Proteome of SARS-CoV-infected human A549-ACE2 lung cells [1-335 of 5698]

A549 lung adenocarcinoma cells engineered to express ACE2 were pretreated with PBS vehicle for 6 hours. They were then infected with SARS-CoV, the coronavirus behind the 2003 SARS outbreak, at high multiplicity and harvested 24 hours after infection.

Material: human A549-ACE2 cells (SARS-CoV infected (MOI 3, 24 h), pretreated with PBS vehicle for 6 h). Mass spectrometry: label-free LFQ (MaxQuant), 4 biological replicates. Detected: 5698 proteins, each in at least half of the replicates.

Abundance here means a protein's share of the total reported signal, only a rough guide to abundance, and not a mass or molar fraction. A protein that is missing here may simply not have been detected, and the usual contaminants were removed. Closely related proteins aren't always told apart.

Actin, cytoplasmic 1 (ACTB): 13000 ppm; Glyceraldehyde-3-phosphate dehydrogenase (GAPDH): 11000 ppm; Keratin, type I cytoskeletal 18 (KRT18): 9100 ppm; Pyruvate kinase PKM (PKM): 7400 ppm; Histone H2B type 1-C/E/F/G/I (H2BC4/H2BC9/H2BC15/…): 7100 ppm; Aldo-keto reductase family 1 member B10 (AKR1B10): 6900 ppm; Histone H2AX (H2AX/H2AC1): 6800 ppm; Histone H4 (H4C1): 6800 ppm; Keratin, type II cytoskeletal 8 (KRT8): 6500 ppm; Thioredoxin (TXN): 6200 ppm; Aldehyde dehydrogenase 1A1 (ALDH1A1): 6100 ppm; Annexin A2 (ANXA2/ANXA2P2): 6100 ppm; L-lactate dehydrogenase A chain (LDHA): 5800 ppm; Heterogeneous nuclear ribonucleoprotein A1 (HNRNPA1): 5800 ppm; Alpha-enolase (ENO1): 5400 ppm; Elongation factor 1-alpha 1 (EEF1A1/EEF1A1P5): 5400 ppm; Annexin A1 (ANXA1): 5200 ppm.
Aldo-keto reductase family 1 member C1 (AKR1C1): 5200 ppm; Tubulin alpha-1C chain (TUBA1C): 4900 ppm; Nucleophosmin (NPM1): 4500 ppm; Insulin-like growth factor-binding protein 3 (IGFBP3): 4500 ppm; Heat shock protein HSP 90-alpha (HSP90AA1): 4500 ppm; Heat shock protein HSP 90-beta (HSP90AB1): 4300 ppm; Tubulin beta-4B chain (TUBB4B): 4300 ppm; Peroxiredoxin-1 (PRDX1): 4300 ppm; Glucose-6-phosphate 1-dehydrogenase (G6PD): 4200 ppm; Peptidyl-prolyl cis-trans isomerase A (PPIA): 4200 ppm; Aldo-keto reductase family 1 member C2 (AKR1C2): 4000 ppm; Histone H3.2 (H3C15): 4000 ppm; Fructose-bisphosphate aldolase A (ALDOA): 3900 ppm; Transketolase (TKT): 3900 ppm; Ubiquitin carboxyl-terminal hydrolase isozyme L1 (UCHL1): 3700 ppm; Heat shock cognate 71 kDa protein (HSPA8): 3700 ppm; Nucleoside diphosphate kinase B (NME2): 3600 ppm.
Aldo-keto reductase family 1 member C3 (AKR1C3): 3600 ppm; Ubiquitin-ribosomal protein eS31 fusion protein (RPS27A): 3500 ppm; Histone H1.2 (H1-2): 3500 ppm; Protein S100-A6 (S100A6): 3400 ppm; 6-phosphogluconate dehydrogenase, decarboxylating (PGD): 3300 ppm; Thymosin beta-10 (TMSB10): 3200 ppm; 14-3-3 protein epsilon (YWHAE): 3100 ppm; NAD(P)H dehydrogenase [quinone] 1 (NQO1): 3000 ppm; Vimentin (VIM): 3000 ppm; Triosephosphate isomerase (TPI1): 3000 ppm; Thymosin beta-4 (TMSB4X): 2900 ppm; Heterogeneous nuclear ribonucleoproteins A2/B1 (HNRNPA2B1): 2800 ppm; Phosphoglycerate kinase 1 (PGK1): 2800 ppm; Elongation factor 2 (EEF2): 2700 ppm; Sodium-dependent multivitamin transporter (SLC5A6): 2700 ppm; Eukaryotic translation initiation factor 5A-1 (EIF5A/EIF5AL1): 2700 ppm; 60 kDa heat shock protein, mitochondrial (HSPD1): 2700 ppm.
Tubulin beta chain (TUBB): 2600 ppm; Aldo-keto reductase family 1 member B1 (AKR1B1): 2600 ppm; Glucose-6-phosphate isomerase (GPI): 2600 ppm; Histone H2A type 2-A (H2AC18/H2AC20): 2600 ppm; Sequestosome-1 (SQSTM1): 2600 ppm; Profilin-1 (PFN1): 2500 ppm; Transgelin-2 (TAGLN2): 2500 ppm; Large ribosomal subunit protein P2 (RPLP2): 2500 ppm; L-lactate dehydrogenase B chain (LDHB): 2400 ppm; ATP-dependent 6-phosphofructokinase, muscle type (PFKM): 2400 ppm; Protein S100-A4 (S100A4): 2400 ppm; Alpha-actinin-4 (ACTN4): 2300 ppm; Heat shock 70 kDa protein 1A (HSPA1A/HSPA1B): 2300 ppm; LIM and SH3 domain protein 1 (LASP1): 2100 ppm; Elongation factor 1-delta (EEF1D): 2100 ppm; Glutathione S-transferase P (GSTP1): 2100 ppm; ADP/ATP translocase 3 (SLC25A6): 2100 ppm.
Large ribosomal subunit protein uL30 (RPL7): 2100 ppm; Large ribosomal subunit protein uL4 (RPL4): 2000 ppm; Small ribosomal subunit protein eS12 (RPS12): 2000 ppm; 14-3-3 protein zeta/delta (YWHAZ): 1900 ppm; Malate dehydrogenase, mitochondrial (MDH2): 1900 ppm; Heat shock protein beta-1 (HSPB1): 1900 ppm; Galectin-1 (LGALS1): 1900 ppm; Cofilin-1 (CFL1): 1800 ppm; Small ribosomal subunit protein uS10 (RPS20): 1800 ppm; Large ribosomal subunit protein eL15 (RPL15): 1800 ppm; Calreticulin (CALR): 1800 ppm; 10 kDa heat shock protein, mitochondrial (HSPE1): 1800 ppm; Calnexin (CANX): 1800 ppm; Eukaryotic initiation factor 4A-I (EIF4A1): 1800 ppm; Prostaglandin E synthase 3 (PTGES3): 1800 ppm; Complexin-2 (CPLX2): 1700 ppm; Diphosphoinositol polyphosphate phosphohydrolase NUDT4B (NUDT4B/NUDT4/NUDT11/…): 1700 ppm.
Fatty acid synthase (FASN): 1700 ppm; Amino acid transporter heavy chain SLC3A2 (SLC3A2): 1700 ppm; Acyl-CoA-binding protein (DBI): 1700 ppm; UDP-glucose 6-dehydrogenase (UGDH): 1700 ppm; Tubulin alpha-1B chain (TUBA1B): 1700 ppm; Heterogeneous nuclear ribonucleoprotein K (HNRNPK): 1700 ppm; Dihydropyrimidinase-related protein 2 (DPYSL2): 1600 ppm; Filamin-A (FLNA): 1600 ppm; Protein disulfide-isomerase (P4HB): 1600 ppm; Phosphoglycerate mutase 1 (PGAM1): 1600 ppm; Flavin reductase (NADPH) (BLVRB): 1600 ppm; Small ribosomal subunit protein uS2 (RPSA): 1600 ppm; High mobility group protein B1 (HMGB1/HMGB1P1): 1600 ppm; GTP-binding nuclear protein Ran (RAN): 1600 ppm; Small ribosomal subunit protein eS1 (RPS3A): 1600 ppm; Keratin, type II cytoskeletal 7 (KRT7): 1500 ppm; Thioredoxin reductase 1, cytoplasmic (TXNRD1): 1500 ppm.
Non-histone chromosomal protein HMG-17 (HMGN2): 1500 ppm; Small ribosomal subunit protein uS11 (RPS14): 1500 ppm; Superoxide dismutase [Cu-Zn] (SOD1): 1500 ppm; Large ribosomal subunit protein uL2 (RPL8): 1500 ppm; 14-3-3 protein sigma (SFN): 1500 ppm; Macrophage migration inhibitory factor (MIF): 1500 ppm; Large ribosomal subunit protein uL22 (RPL17): 1500 ppm; Cytochrome b5 type B (CYB5B): 1500 ppm; Tropomyosin alpha-3 chain (TPM3): 1500 ppm; ATP-citrate synthase (ACLY): 1500 ppm; Electron transfer flavoprotein subunit alpha, mitochondrial (ETFA): 1500 ppm; Small ribosomal subunit protein uS5 (RPS2): 1400 ppm; Myosin light polypeptide 6 (MYL6): 1400 ppm; Endoplasmic reticulum chaperone BiP (HSPA5): 1400 ppm; Phosphatidylethanolamine-binding protein 1 (PEBP1): 1400 ppm; Large ribosomal subunit protein uL18 (RPL5): 1400 ppm; Large ribosomal subunit protein uL24 (RPL26): 1400 ppm.
Catenin beta-1 (CTNNB1): 1400 ppm; Cysteine-rich protein 1 (CRIP1): 1400 ppm; 14-3-3 protein beta/alpha (YWHAB): 1400 ppm; Transitional endoplasmic reticulum ATPase (VCP): 1400 ppm; Protein SET (SET): 1400 ppm; Large ribosomal subunit protein uL11 (RPL12): 1400 ppm; Small ribosomal subunit protein eS10 (RPS10): 1300 ppm; Complement component 1 Q subcomponent-binding protein, mitochondrial (C1QBP): 1300 ppm; Large ribosomal subunit protein uL23 (RPL23A): 1300 ppm; Protein S100-A10 (S100A10): 1300 ppm; ATP synthase F(1) complex subunit beta, mitochondrial (ATP5F1B): 1300 ppm; Large ribosomal subunit protein uL1 (RPL10A): 1300 ppm; Poly(rC)-binding protein 1 (PCBP1): 1300 ppm; Protein S100-A11 (S100A11): 1300 ppm; Clathrin heavy chain 1 (CLTC): 1300 ppm; Adenosylhomocysteinase (AHCY): 1300 ppm; Heterogeneous nuclear ribonucleoprotein H (HNRNPH1): 1300 ppm.
T-complex protein 1 subunit zeta (CCT6A): 1300 ppm; Endoplasmin (HSP90B1): 1300 ppm; Calmodulin-3 (CALM3/CALM2/CALM1): 1300 ppm; Small ribosomal subunit protein uS15 (RPS13): 1200 ppm; Small ribosomal subunit protein uS7 (RPS5): 1200 ppm; Prelamin-A/C (LMNA): 1200 ppm; Small ribosomal subunit protein eS19 (RPS19): 1200 ppm; Peptidyl-prolyl cis-trans isomerase FKBP1A (FKBP1A): 1200 ppm; Small ribosomal subunit protein uS3 (RPS3): 1200 ppm; Heterogeneous nuclear ribonucleoprotein A0 (HNRNPA0): 1200 ppm; Large ribosomal subunit protein eL20 (RPL18A): 1200 ppm; Small ribosomal subunit protein eS4, X isoform (RPS4X): 1200 ppm; Nucleosome assembly protein 1-like 1 (NAP1L1): 1200 ppm; Protein disulfide-isomerase A3 (PDIA3): 1200 ppm; Bromodomain adjacent to zinc finger domain protein 1A (BAZ1A): 1200 ppm; T-complex protein 1 subunit alpha (TCP1): 1200 ppm; Neuroblast differentiation-associated protein AHNAK (AHNAK): 1100 ppm.
Tubulin beta-2B chain (TUBB2B): 1100 ppm; Glutathione reductase, mitochondrial (GSR): 1100 ppm; Large ribosomal subunit protein P1 (RPLP1): 1100 ppm; Heterogeneous nuclear ribonucleoprotein U (HNRNPU): 1100 ppm; WD repeat-containing protein 11 (WDR11): 1100 ppm; Elongation factor 1-gamma (EEF1G): 1100 ppm; ATP synthase F(1) complex subunit alpha, mitochondrial (ATP5F1A): 1100 ppm; Filamin-B (FLNB): 1100 ppm; Parkinson disease protein 7 (PARK7): 1100 ppm; 14-3-3 protein theta (YWHAQ): 1100 ppm; Small ribosomal subunit protein uS12 (RPS23): 1100 ppm; Y-box-binding protein 3 (YBX3): 1100 ppm; Small ribosomal subunit protein uS4 (RPS9): 1100 ppm; ATP synthase mitochondrial F1 complex assembly factor 1 (ATPAF1): 1100 ppm; Aldehyde dehydrogenase, dimeric NADP-preferring (ALDH3A1): 1100 ppm; Polypyrimidine tract-binding protein 1 (PTBP1): 1100 ppm; Small ribosomal subunit protein eS7 (RPS7): 1100 ppm.
Small ribosomal subunit protein uS13 (RPS18): 1000 ppm; Heterogeneous nuclear ribonucleoprotein L (HNRNPL): 1000 ppm; Transaldolase (TALDO1): 1000 ppm; Large ribosomal subunit protein eL14 (RPL14): 1000 ppm; Small ribosomal subunit protein RACK1 (RACK1): 1000 ppm; Reticulon-4 (RTN4): 1000 ppm; T-complex protein 1 subunit gamma (CCT3): 1000 ppm; SERPINE1 mRNA-binding protein 1 (SERBP1): 1000 ppm; Moesin (MSN): 1000 ppm; Histone H2A.V (H2AZ2/H2AZ1): 1000 ppm; CD44 antigen (CD44): 1000 ppm; Barrier-to-autointegration factor (BANF1): 1000 ppm; Destrin (DSTN): 990 ppm; Aldo-keto reductase family 1 member A1 (AKR1A1): 990 ppm; Small ribosomal subunit protein uS19 (RPS15): 990 ppm; Large ribosomal subunit protein uL3 (RPL3): 980 ppm; Importin-4 (IPO4): 980 ppm.
Large ribosomal subunit protein eL13 (RPL13): 980 ppm; ATP-dependent 6-phosphofructokinase, platelet type (PFKP): 980 ppm; Large ribosomal subunit protein eL8 (RPL7A): 970 ppm; Y-box-binding protein 1 (YBX1): 970 ppm; Nuclear autoantigen Sp-100 (SP100): 970 ppm; Large ribosomal subunit protein eL19 (RPL19): 970 ppm; Stress-70 protein, mitochondrial (HSPA9): 960 ppm; Nucleolin (NCL): 960 ppm; DNA replication licensing factor MCM6 (MCM6): 950 ppm; Large ribosomal subunit protein eL6 (RPL6): 950 ppm; Brain acid soluble protein 1 (BASP1): 940 ppm; Glutaredoxin-3 (GLRX3): 930 ppm; Probable ATP-dependent RNA helicase DDX5 (DDX5): 930 ppm; Splicing factor, proline- and glutamine-rich (SFPQ): 920 ppm; Stress-induced-phosphoprotein 1 (STIP1): 920 ppm; Myosin-9 (MYH9): 920 ppm; Alpha-actinin-1 (ACTN1): 920 ppm.
Proliferating cell nuclear antigen (PCNA): 910 ppm; 26S proteasome non-ATPase regulatory subunit 13 (PSMD13): 900 ppm; Proliferation-associated protein 2G4 (PA2G4): 890 ppm; Thioredoxin-dependent peroxide reductase, mitochondrial (PRDX3): 890 ppm; Small ribosomal subunit protein eS26 (RPS26/RPS26P11): 890 ppm; Translationally-controlled tumor protein (TPT1): 880 ppm; Large ribosomal subunit protein eL27 (RPL27): 880 ppm; Heterogeneous nuclear ribonucleoprotein M (HNRNPM): 880 ppm; Cystatin-B (CSTB): 870 ppm; Polyadenylate-binding protein 1 (PABPC1/PABPC3): 870 ppm; Cytochrome c oxidase subunit 4 isoform 1, mitochondrial (COX4I1): 870 ppm; Ras-related protein Rab-10 (RAB10): 860 ppm; Kynureninase (KYNU): 860 ppm; Adenosine 5'-monophosphoramidase HINT1 (HINT1): 860 ppm; Small ribosomal subunit protein uS8 (RPS15A): 860 ppm; Far upstream element-binding protein 1 (FUBP1): 850 ppm; Rho GDP-dissociation inhibitor 1 (ARHGDIA): 850 ppm.
Nuclear transport factor 2 (NUTF2): 850 ppm; Acidic leucine-rich nuclear phosphoprotein 32 family member B (ANP32B): 840 ppm; X-ray repair cross-complementing protein 5 (XRCC5): 840 ppm; Plectin (PLEC): 830 ppm; BolA-like protein 2 (BOLA2): 830 ppm; Small ribosomal subunit protein eS17 (RPS17): 830 ppm; Alpha-mannosidase 2C1 (MAN2C1): 830 ppm; Large ribosomal subunit protein uL15 (RPL27A): 830 ppm; Annexin A5 (ANXA5): 820 ppm; Small ribosomal subunit protein uS9 (RPS16): 820 ppm; Rab GDP dissociation inhibitor beta (GDI2): 810 ppm; Small ribosomal subunit protein eS27 (RPS27): 810 ppm; Importin subunit beta-1 (KPNB1): 800 ppm; Integrin beta-1 (ITGB1): 800 ppm; Proteasome subunit alpha type-5 (PSMA5): 800 ppm; THO complex subunit 4 (ALYREF): 790 ppm; Serine--tRNA ligase, mitochondrial (SARS2): 780 ppm.
X-ray repair cross-complementing protein 6 (XRCC6): 780 ppm; Leucine-rich repeat-containing protein 59 (LRRC59): 780 ppm; Large ribosomal subunit protein uL10 (RPLP0/RPLP0P6): 780 ppm; Heterogeneous nuclear ribonucleoprotein A3 (HNRNPA3): 780 ppm; Peptidyl-prolyl cis-trans isomerase B (PPIB): 770 ppm; Heterogeneous nuclear ribonucleoprotein D-like (HNRNPDL): 770 ppm; High mobility group protein HMG-I/HMG-Y (HMGA1): 760 ppm; Spliceosome RNA helicase DDX39B (DDX39B): 760 ppm; T-complex protein 1 subunit beta (CCT2): 760 ppm; Eukaryotic peptide chain release factor GTP-binding subunit ERF3A (GSPT1): 760 ppm; Small ribosomal subunit protein eS6 (RPS6): 760 ppm; Large ribosomal subunit protein eL21 (RPL21): 760 ppm; Annexin A4 (ANXA4): 760 ppm; Heterogeneous nuclear ribonucleoproteins C1/C2 (HNRNPC): 750 ppm; DNA repair nuclease/redox regulator APEX1 (APEX1): 750 ppm; Heat shock 70 kDa protein 4 (HSPA4): 750 ppm; Small ubiquitin-related modifier 2 (SUMO2): 740 ppm.
TATA-binding protein-associated factor 2N (TAF15): 740 ppm; Histone H3.3 (H3-3A): 740 ppm; Large ribosomal subunit protein eL18 (RPL18): 740 ppm; T-complex protein 1 subunit eta (CCT7): 730 ppm; Matrin-3 (MATR3): 730 ppm; Large ribosomal subunit protein uL16 (RPL10): 730 ppm; Small ribosomal subunit protein uS17 (RPS11): 720 ppm; 14-3-3 protein gamma (YWHAG): 720 ppm; ADP/ATP translocase 2 (SLC25A5): 710 ppm; Large ribosomal subunit protein uL14 (RPL23): 710 ppm; Small ribosomal subunit protein eS28 (RPS28): 710 ppm; Poly(rC)-binding protein 2 (PCBP2): 710 ppm; Prostaglandin reductase 1 (PTGR1): 710 ppm; Vinculin (VCL): 700 ppm; Large ribosomal subunit protein uL5 (RPL11): 700 ppm; Nicotinamide phosphoribosyltransferase (NAMPT): 700 ppm; Serine/threonine-protein phosphatase 2A 65 kDa regulatory subunit A alpha isoform (PPP2R1A): 690 ppm.
Histone H1.3 (H1-3): 690 ppm; Fructose-bisphosphate aldolase C (ALDOC): 690 ppm; E3 ubiquitin-protein ligase TTC3 (TTC3): 690 ppm; Spectrin beta chain, non-erythrocytic 1 (SPTBN1): 690 ppm; Nesprin-1 (SYNE1): 680 ppm; Large ribosomal subunit protein eL29 (RPL29): 680 ppm; Protein disulfide-isomerase A6 (PDIA6): 680 ppm; Hepatoma-derived growth factor (HDGF): 670 ppm; T-complex protein 1 subunit delta (CCT4): 670 ppm; RNA-binding protein FUS (FUS): 670 ppm; Small ribosomal subunit protein eS8 (RPS8): 670 ppm; Large ribosomal subunit protein eL31 (RPL31): 670 ppm; Jupiter microtubule associated homolog 1 (JPT1): 670 ppm; Neutral alpha-glucosidase AB (GANAB): 670 ppm; Exportin-2 (CSE1L): 670 ppm; Ran-specific GTPase-activating protein (RANBP1): 660 ppm; Peroxiredoxin-5, mitochondrial (PRDX5): 660 ppm.
RNA-binding protein 3 (RBM3): 650 ppm; Elongation factor 1-beta (EEF1B2): 650 ppm; Carbonic anhydrase 12 (CA12): 650 ppm; DnaJ homolog subfamily A member 1 (DNAJA1): 650 ppm; Epoxide hydrolase 1 (EPHX1): 650 ppm; Isocitrate dehydrogenase [NADP] cytoplasmic (IDH1): 650 ppm; Transforming protein RhoA (RHOA): 650 ppm; Staphylococcal nuclease domain-containing protein 1 (SND1): 650 ppm; Large ribosomal subunit protein eL32 (RPL32): 650 ppm; Solute carrier family 25 member 3 (SLC25A3): 640 ppm; Transcription factor BTF3 (BTF3): 630 ppm; Bifunctional purine biosynthesis protein ATIC (ATIC): 630 ppm; Large ribosomal subunit protein eL34 (RPL34): 630 ppm; Phosphoserine phosphatase (PSPH): 630 ppm; Elongation factor 1-alpha 2 (EEF1A2): 630 ppm; Fatty acid-binding protein 5 (FABP5): 630 ppm; Large ribosomal subunit protein uL13 (RPL13A): 630 ppm.
Ubiquitin-conjugating enzyme E2 N (UBE2N): 630 ppm; Ras GTPase-activating protein-binding protein 1 (G3BP1): 630 ppm; Large ribosomal subunit protein uL29 (RPL35): 620 ppm; Protein AHNAK2 (AHNAK2): 620 ppm; Coactosin-like protein (COTL1): 610 ppm; Serine/arginine-rich splicing factor 2 (SRSF2): 610 ppm; Tubulin beta-3 chain (TUBB3): 610 ppm; Eukaryotic translation initiation factor 1 (EIF1/EIF1B): 610 ppm; Spectrin alpha chain, non-erythrocytic 1 (SPTAN1): 610 ppm; Citrate synthase, mitochondrial (CS): 610 ppm; Carbonyl reductase [NADPH] 1 (CBR1): 610 ppm; Talin-1 (TLN1): 600 ppm; Large neutral amino acids transporter small subunit 1 (SLC7A5): 590 ppm; Cysteine and glycine-rich protein 1 (CSRP1): 590 ppm; Chloride intracellular channel protein 1 (CLIC1): 590 ppm; Large ribosomal subunit protein eL22 (RPL22): 590 ppm; Core histone macro-H2A.1 (MACROH2A1): 590 ppm.
Activator of 90 kDa heat shock protein ATPase homolog 1 (AHSA1): 590 ppm; Dynein axonemal assembly factor 10 (DNAAF10): 590 ppm; Small ribosomal subunit protein eS21 (RPS21): 590 ppm; Chromobox protein homolog 3 (CBX3): 580 ppm; ATP synthase F(1) complex subunit delta, mitochondrial (ATP5F1D): 580 ppm; Peroxiredoxin-4 (PRDX4): 580 ppm; Actin-related protein 2/3 complex subunit 4 (ARPC4): 580 ppm; Calpain small subunit 1 (CAPNS1): 570 ppm; Peptidyl-prolyl cis-trans isomerase FKBP4 (FKBP4): 570 ppm; Inorganic pyrophosphatase (PPA1): 560 ppm; Prohibitin-2 (PHB2): 560 ppm; Heterogeneous nuclear ribonucleoprotein D0 (HNRNPD): 560 ppm.

The host proteome is led by cytoplasmic actin, GAPDH, keratins 8 and 18, glycolytic enzymes and aldo-keto reductases. Viral proteins do not rank among the most abundant entries.